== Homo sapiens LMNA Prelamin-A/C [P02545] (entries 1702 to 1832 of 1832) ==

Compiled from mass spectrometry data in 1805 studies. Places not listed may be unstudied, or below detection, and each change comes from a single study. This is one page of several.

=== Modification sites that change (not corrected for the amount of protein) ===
S414 phosphorylation (P02545): longdaysin (10 µM, 48 h) vs DMSO, in human U2OS cells: 1.5x higher (n=3)
S423 phosphorylation (P02545): MRTX1257 (24 h) vs DMSO, in human NCI-H358 lung cancer cells: 2x lower (n=4)
S423 phosphorylation (P02545): Salmonella infection (30 min) vs uninfected, in human HCT116 cells: 3.4x higher (n=3)
S423 phosphorylation (P02545): Salmonella infection (2 h) vs uninfected, in human HCT116 cells: 3.2x higher (n=3)
S423 phosphorylation (P02545): cisplatin for 24 h vs untreated, V5 control cells, in human OVCAR5 ovarian cancer cells: 3x lower (n=4)
S423 phosphorylation (P02545): vvDD-IL2 vaccinia virus infection vs mock, in human PANC-1 pancreatic carcinoma cells: 2.2x higher (n=4)
S423 phosphorylation (P02545): USP7 inhibitor (2 h) vs untreated, in human retinal pigment epithelial cells: 1.5x higher (n=3)
S423 phosphorylation (P02545): USP7 inhibitor (4 h) vs untreated, in human retinal pigment epithelial cells: 1.5x higher (n=2)
S423 phosphorylation (P02545): okadaic acid vs untreated, in human retinal pigment epithelial cells: 6.5x higher (n=3)
S423 phosphorylation (P02545): DYRK1A(WT)-SFB overexpression vs parental, in human RPE-1 retinal pigment epithelial cells: 1.6x lower (n=4)
S423 phosphorylation (P02545): kinase-dead DYRK1A(K188R)-SFB vs wild-type DYRK1A-SFB overexpression, in human RPE-1 retinal pigment epithelial cells: 1.5x higher (n=4)
S423 phosphorylation (P02545): SCF (8 min) vs untreated, in human skin-derived mast cells cultured from skin: 11x higher (n=3)
S423 phosphorylation (P02545): SCF (8 min) vs untreated, in human skin-derived mast cells cultured from foreskin tissue: 19x higher (n=3)
S426 phosphorylation (P02545): Prostetin (250 nM, 1 h) vs DMSO, both stimulated with bFGF, in human D425 medulloblastoma cells: 1.4x lower (n=3)
S426 phosphorylation (P02545): Salmonella infection (2 h) vs uninfected, in human HCT116 cells: 2.2x higher (n=3)
S426 phosphorylation (P02545): USP7 inhibitor (2 h) vs untreated, in human retinal pigment epithelial cells: 1.3x higher (n=3)
S426 phosphorylation (P02545): USP7 inhibitor (4 h) vs untreated, in human retinal pigment epithelial cells: 1.7x higher (n=2)
S426 phosphorylation (P02545): okadaic acid vs untreated, in human retinal pigment epithelial cells: 3x higher (n=3)
S426 phosphorylation (P02545): SCF (30 min) vs untreated, in human skin-derived mast cells cultured from skin: quantified only in SCF 30 min (n=3)
S426 phosphorylation (P02545): SCF (30 min) vs untreated, in human skin-derived mast cells cultured from foreskin tissue: quantified only in SCF 30 min (n=3)
S428 phosphorylation (P02545): MRTX1257 (24 h) vs DMSO, in human NCI-H358 lung cancer cells: 1.4x lower (n=4)
S428 phosphorylation (P02545): MRTX1257 (72 h) vs DMSO, in human NCI-H358 lung cancer cells: 1.7x lower (n=4)
S428 phosphorylation (P02545): 2 µM rosiglitazone vs solvent control, in differentiated human SGBS adipocytes at day 12: 13x higher (n=4)
S428 phosphorylation (P02545): differentiated adipocytes (solvent) vs preadipocytes, in differentiated human SGBS adipocytes at day 12 vs human SGBS preadipocytes: 4.8x lower (n=4)
S429 phosphorylation (P02545): CT45 siRNA vs control siRNA, carboplatin, in human 59M ovarian cancer cells: 2.2x lower (n=4)
S429 phosphorylation (P02545): MRTX1257 (24 h) vs DMSO, in human NCI-H358 lung cancer cells: 1.5x lower (n=4)
S429 phosphorylation (P02545): MRTX1257 (72 h) vs DMSO, in human NCI-H358 lung cancer cells: 1.8x lower (n=4)
S429 phosphorylation (P02545): 18 nM carfilzomib (24 h) vs DMSO, in human MM.1S multiple myeloma cells: 9x higher (n=3)
S429 phosphorylation (P02545): DYRK1A(WT)-SFB overexpression vs parental, in human RPE-1 retinal pigment epithelial cells: 1.7x lower (n=4)
S429 phosphorylation (P02545): kinase-dead DYRK1A(K188R)-SFB vs wild-type DYRK1A-SFB overexpression, in human RPE-1 retinal pigment epithelial cells: 1.6x higher (n=4)
S429 phosphorylation (P02545): soluble Siglec-9 glycopolypeptide vs vehicle, both with LPS for 5 min, in CMAS knockout THP-1 macrophages stimulated with LPS: 1.4x lower (n=3)
S429 phosphorylation (P02545): lipid-tethered Siglec-9 glycopolypeptide vs vehicle, both with LPS for 5 min, in CMAS knockout THP-1 macrophages stimulated with LPS: 1.8x lower (n=3)
S458 phosphorylation (P02545): 500 nM HSND80 (24 h) vs DMSO, in human MDA-MB-231 breast cancer cells: 1.7x higher (n=4)
S458 phosphorylation (P02545): 18 nM carfilzomib (24 h) vs DMSO, in human MM.1S multiple myeloma cells: 3.5x higher (n=3)
S463 phosphorylation (P02545): okadaic acid vs untreated, in human retinal pigment epithelial cells: 1.3x lower (n=3)
S463 phosphorylation (P02545): LB-100 (4 µM, 12 h) vs untreated, in human SW-480 colorectal adenocarcinoma cells: 1.5x higher (n=4)
S5 phosphorylation (P02545): USP7 inhibitor (2 h) vs untreated, in human retinal pigment epithelial cells: 1.4x higher (n=3)
S5 phosphorylation (P02545): USP7 inhibitor (4 h) vs untreated, in human retinal pigment epithelial cells: 1.4x higher (n=2)
S51 phosphorylation (P02545): DYRK1B-SFB overexpression (doxycycline, 36 h) vs DYRK1B control line, in human RPE1 epithelial cells: 1.6x higher (n=2)
S533 phosphorylation (P02545): kinase-dead DYRK1A(K188R)-SFB vs wild-type DYRK1A-SFB overexpression, in human RPE-1 retinal pigment epithelial cells: 1.4x lower (n=4)
S533 phosphorylation (P02545): SCF (30 min) vs untreated, in human skin-derived mast cells cultured from skin: 1.6x lower (n=3)
S533 phosphorylation (P02545): SCF (30 min) vs untreated, in human skin-derived mast cells cultured from foreskin tissue: 1.6x lower (n=3)
S601 phosphorylation (P02545): vvDD-IL2 vaccinia virus infection vs mock, in human PANC-1 pancreatic carcinoma cells: 1.6x higher (n=4)
S612 phosphorylation (P02545): vvDD-IL2 vaccinia virus infection vs mock, in human PANC-1 pancreatic carcinoma cells: 2.1x higher (n=4)
S613 phosphorylation (P02545): 10% serum (10 min) vs untreated, in human cardiac myocytes (HCM) in culture: 49x higher (n=4)
S615 phosphorylation (P02545): vvDD-IL2 vaccinia virus infection vs mock, in human PANC-1 pancreatic carcinoma cells: 1.6x higher (n=4)
S615 phosphorylation (P02545): differentiated adipocytes (solvent) vs preadipocytes, in differentiated human SGBS adipocytes at day 12 vs human SGBS preadipocytes: 1.8x higher (n=4)
S616 phosphorylation (P02545): CT45 siRNA vs control siRNA, carboplatin, in human 59M ovarian cancer cells: 1.7x lower (n=4)
S616 phosphorylation (P02545): 10% serum (10 min) vs untreated, in human DLD-1 cells: 130x lower (n=4)
S616 phosphorylation (P02545): cisplatin for 24 h vs untreated, V5 control cells, in human OVCAR5 ovarian cancer cells: 2.3x higher (n=4)
S616 phosphorylation (P02545): vvDD-IL2 vaccinia virus infection vs mock, in human PANC-1 pancreatic carcinoma cells: 1.5x higher (n=4)
S616 phosphorylation (P02545): 2 µM rosiglitazone vs solvent control, in differentiated human SGBS adipocytes at day 12: 3.5x lower (n=4)
S616 phosphorylation (P02545): 10 µM L41 (72 h) vs untreated, in human U251 glioblastoma cells: 2.2x higher (n=4)
S618 phosphorylation (P02545): vvDD-IL2 vaccinia virus infection vs mock, in human PANC-1 pancreatic carcinoma cells: 1.7x higher (n=4)
S619 phosphorylation (P02545): monkeypox virus infection (24 h) vs mock, in human foreskin fibroblast HFF-1 cells: 1.8x lower (n=5)
S619 phosphorylation (P02545): cisplatin for 24 h vs untreated, V5 control cells, in human OVCAR5 ovarian cancer cells: 2.8x higher (n=4)
S619 phosphorylation (P02545): LB-100 (4 µM, 12 h) vs untreated, in human SW-480 colorectal adenocarcinoma cells: 2.4x lower (n=4)
S628 phosphorylation (P02545): hypoxia and glucose deprivation vs normoxia and glucose-replete, in human 5637 bladder cancer cells: quantified only in 5637 normoxia (n=3)
S628 phosphorylation (P02545): osimertinib-resistant AZR4 vs sensitive parental, both treated with 50 nM osimertinib for 1 h, in human H1975 lung adenocarcinoma cells: 1.6x higher (n=3)
S628 phosphorylation (P02545): PIM3 overexpression vs control, in human liver cancer cells: 2.2x lower (n=3)
S628 phosphorylation (P02545): vvDD-IL2 vaccinia virus infection vs mock, in human PANC-1 pancreatic carcinoma cells: 1.6x lower (n=4)
S628 phosphorylation (P02545): okadaic acid vs untreated, in human retinal pigment epithelial cells: 3.7x higher (n=3)
S628 phosphorylation (P02545): kinase-dead DYRK1A(K188R)-SFB vs wild-type DYRK1A-SFB overexpression, in human RPE-1 retinal pigment epithelial cells: 1.5x lower (n=4)
S628 phosphorylation (P02545): 2 µM rosiglitazone vs solvent control, in differentiated human SGBS adipocytes at day 12: 2.9x higher (n=4)
S628 phosphorylation (P02545): SCF (8 min) vs untreated, in human skin-derived mast cells cultured from skin: 4.1x higher (n=3)
S632 phosphorylation (P02545): vvDD-IL2 vaccinia virus infection vs mock, in human PANC-1 pancreatic carcinoma cells: 1.4x higher (n=4)
S632 phosphorylation (P02545): okadaic acid vs untreated, in human retinal pigment epithelial cells: 1.3x higher (n=3)
S632 phosphorylation (P02545): 2 µM rosiglitazone vs solvent control, in differentiated human SGBS adipocytes at day 12: 3.5x higher (n=4)
S636 phosphorylation (P02545): MRTX1257 (24 h) vs DMSO, in human NCI-H358 lung cancer cells: 1.5x higher (n=4)
S636 phosphorylation (P02545): Salmonella infection (2 h) vs uninfected, in human HCT116 cells: 2.6x higher (n=3)
S636 phosphorylation (P02545): Salmonella infection for 2 h vs 30 min, in human HCT116 cells: 2.2x higher (n=3)
S636 phosphorylation (P02545): advanced heart failure vs non-failing control, in left ventricle myocardium of adult humans: 1.6x higher (n=8)
S636 phosphorylation (P02545): overnight delay vs direct processing, both snap-frozen, in mononuclear cells from acute myeloid leukemia patient blood, snap-frozen: 19x higher (n=2)
S636 phosphorylation (P02545): 500 nM HSND80 (24 h) vs DMSO, in human MDA-MB-231 breast cancer cells: 1.6x higher (n=4)
S636 phosphorylation (P02545): ARS-1620 (24 h) vs DMSO, in human MIA PaCa-2 pancreatic cancer cells grown in 3D ultra-low adherence culture: 5.5x higher (n=3)
S636 phosphorylation (P02545): MRTX1257 (24 h) vs DMSO, in human MIA PaCa-2 pancreatic cancer cells: 2.8x higher (n=4)
S636 phosphorylation (P02545): lapatinib (24 h) vs DMSO, in human OE19 oesophageal adenocarcinoma cells: 2.1x higher (n=3)
S636 phosphorylation (P02545): cisplatin for 24 h vs untreated, V5 control cells, in human OVCAR5 ovarian cancer cells: 2x lower (n=4)
S636 phosphorylation (P02545): vvDD-IL2 vaccinia virus infection vs mock, in human PANC-1 pancreatic carcinoma cells: 1.3x higher (n=4)
S636 phosphorylation (P02545): USP7 inhibitor (4 h) vs untreated, in human retinal pigment epithelial cells: 1.3x higher (n=2)
S636 phosphorylation (P02545): okadaic acid vs untreated, in human retinal pigment epithelial cells: 1.3x higher (n=3)
S636 phosphorylation (P02545): DYRK1A(WT)-SFB overexpression vs parental, in human RPE-1 retinal pigment epithelial cells: 1.5x higher (n=4)
S636 phosphorylation (P02545): kinase-dead DYRK1A(K188R)-SFB vs wild-type DYRK1A-SFB overexpression, in human RPE-1 retinal pigment epithelial cells: 1.6x lower (n=4)
S636 phosphorylation (P02545): 2 µM rosiglitazone vs solvent control, in differentiated human SGBS adipocytes at day 12: 2.2x higher (n=4)
S636 phosphorylation (P02545): TNF plus Smac mimetic plus IDN-6556 vs TNF plus Smac mimetic (3 h), in human U937 cells (control clones): 8x lower (n=7)
S652 phosphorylation (P02545): 10% serum (10 min) vs untreated, in human cardiac myocytes (HCM) in culture: 2.4x higher (n=4)
S652 phosphorylation (P02545): 10% serum (10 min) vs untreated, in human DLD-1 cells: 1.6x higher (n=4)
S652 phosphorylation (P02545): 10% serum (10 min) vs untreated, in human HaCaT cells: 1.7x higher (n=4)
S652 phosphorylation (P02545): Salmonella infection (30 min) vs uninfected, in human HCT116 cells: 1.8x higher (n=3)
S652 phosphorylation (P02545): lapatinib (24 h) vs DMSO, in human OE19 oesophageal adenocarcinoma cells: 2.3x lower (n=3)
S652 phosphorylation (P02545): cisplatin for 24 h vs untreated, V5 control cells, in human OVCAR5 ovarian cancer cells: 2.2x lower (n=4)
S652 phosphorylation (P02545): cisplatin for 24 h vs untreated, V5-CT45 cells, in human OVCAR5 ovarian cancer cells: 2.5x lower (n=4)
S652 phosphorylation (P02545): copanlisib plus subasumstat (24 h) vs vehicle control (24 h), in human pancreatic ductal adenocarcinoma cells: 2.1x higher (n=3)
S652 phosphorylation (P02545): USP7 inhibitor (2 h) vs untreated, in human retinal pigment epithelial cells: 2.7x higher (n=3)
S652 phosphorylation (P02545): USP7 inhibitor (4 h) vs untreated, in human retinal pigment epithelial cells: 3x higher (n=2)
S66 phosphorylation (P02545): DYRK1B-SFB overexpression (doxycycline, 36 h) vs DYRK1B control line, in human RPE1 epithelial cells: 1.4x higher (n=2)
T10 phosphorylation (P02545): okadaic acid vs untreated, in human retinal pigment epithelial cells: 6.2x higher (n=3)
T19 phosphorylation (P02545): CT45 siRNA vs control siRNA, untreated, in human 59M ovarian cancer cells: 1.6x higher (n=4)
T19 phosphorylation (P02545): CT45 siRNA vs control siRNA, carboplatin, in human 59M ovarian cancer cells: 1.5x higher (n=4)
T19 phosphorylation (P02545): orthochromatic stage vs polychromatophilic stage, in FACS-sorted erythroid cells from in vitro differentiation of human CD34+ hematopoietic stem and progenitor cells: 3.3x lower (n=4)
T19 phosphorylation (P02545): MRTX1257 (72 h) vs DMSO, in human NCI-H358 lung cancer cells: 1.4x higher (n=4)
T19 phosphorylation (P02545): monkeypox virus infection (12 h) vs mock, in human foreskin fibroblast HFF-1 cells: 2.5x lower (n=5)
T19 phosphorylation (P02545): monkeypox virus infection (24 h) vs mock, in human foreskin fibroblast HFF-1 cells: 2.2x lower (n=5)
T19 phosphorylation (P02545): vvDD-IL2 vaccinia virus infection vs mock, in human PANC-1 pancreatic carcinoma cells: 1.4x lower (n=4)
T19 phosphorylation (P02545): DYRK1B-SFB overexpression (doxycycline, 36 h) vs DYRK1B control line, in human RPE1 epithelial cells: 1.9x lower (n=2)
T19 phosphorylation (P02545): DYRK1A(WT)-SFB overexpression vs parental, in human RPE-1 retinal pigment epithelial cells: 2.2x higher (n=4)
T19 phosphorylation (P02545): kinase-dead DYRK1A(K188R)-SFB vs wild-type DYRK1A-SFB overexpression, in human RPE-1 retinal pigment epithelial cells: 2.6x lower (n=4)
T19 phosphorylation (P02545): 10 µM ALGERNON (72 h) vs untreated, in human U251 glioblastoma cells: 1.9x higher (n=4)
T19 phosphorylation (P02545): ionizing irradiation vs untreated, RNA-Bee lysis, in human U2OS osteosarcoma cells: 4.8x lower (n=3)
T19 and/or T24 phosphorylation (P02545): longdaysin (10 µM, 48 h) vs DMSO, in human U2OS cells: 1.3x higher (n=3)
T218 phosphorylation (P02545): 10% serum (10 min) vs untreated, in human cardiac myocytes (HCM) in culture: 6.3x higher (n=4)
T24 phosphorylation (P02545): 500 nM HSND80 (24 h) vs DMSO, in human MDA-MB-231 breast cancer cells: 2x lower (n=4)
T24 phosphorylation (P02545): vvDD-IL2 vaccinia virus infection vs mock, in human PANC-1 pancreatic carcinoma cells: 1.4x lower (n=4)
T24 phosphorylation (P02545): DYRK1B-SFB overexpression (doxycycline, 36 h) vs DYRK1B control line, in human RPE1 epithelial cells: 1.4x lower (n=2)
T3 phosphorylation (P02545): hypoxia and glucose deprivation vs normoxia and glucose-replete, in human 5637 bladder cancer cells: 2.4x lower (n=3)
T3 phosphorylation (P02545): DYRK1B-SFB overexpression (doxycycline, 36 h) vs DYRK1B control line, in human RPE1 epithelial cells: 1.5x higher (n=2)
T3 phosphorylation (P02545): 8 days vs 0 min of differentiation, in human pluripotent stem cells differentiating into cerebral organoids: 2.5x higher (n=4)
T3 phosphorylation (P02545): LB-100 (4 µM, 12 h) vs untreated, in human SW-480 colorectal adenocarcinoma cells: 2.1x higher (n=4)
T394 phosphorylation (P02545): differentiated adipocytes (solvent) vs preadipocytes, in differentiated human SGBS adipocytes at day 12 vs human SGBS preadipocytes: quantified only in preadipocytes (n=4)
T409 phosphorylation (P02545): MRTX1257 (24 h) vs DMSO, in human NCI-H358 lung cancer cells: 1.7x lower (n=4)
T409 phosphorylation (P02545): MRTX1257 (24 h) vs DMSO, in human MIA PaCa-2 pancreatic cancer cells: 2.1x lower (n=4)
T409 phosphorylation (P02545): USP7 inhibitor (4 h) vs untreated, in human retinal pigment epithelial cells: 1.3x lower (n=2)
T409 phosphorylation (P02545): okadaic acid vs untreated, in human retinal pigment epithelial cells: 1.5x higher (n=3)
T409 phosphorylation (P02545): DYRK1A(WT)-SFB overexpression vs parental, in human RPE-1 retinal pigment epithelial cells: 2.1x lower (n=4)
T409 phosphorylation (P02545): kinase-dead DYRK1A(K188R)-SFB vs wild-type DYRK1A-SFB overexpression, in human RPE-1 retinal pigment epithelial cells: 1.6x higher (n=4)
T409 phosphorylation (P02545): MRTX1257 (72 h) vs DMSO, in human SW837 colorectal cancer cells: 1.4x lower (n=4)
T416 phosphorylation (P02545): LB-100 (4 µM, 12 h) vs untreated, in human SW-480 colorectal adenocarcinoma cells: 3x higher (n=4)
T424 phosphorylation (P02545): monkeypox virus infection (12 h) vs mock, in human foreskin fibroblast HFF-1 cells: 2.2x higher (n=5)
T424 phosphorylation (P02545): USP7 inhibitor (2 h) vs untreated, in human retinal pigment epithelial cells: 1.8x higher (n=3)
T424 phosphorylation (P02545): USP7 inhibitor (4 h) vs untreated, in human retinal pigment epithelial cells: 1.8x higher (n=2)
T424 phosphorylation (P02545): okadaic acid vs untreated, in human retinal pigment epithelial cells: 3.1x higher (n=3)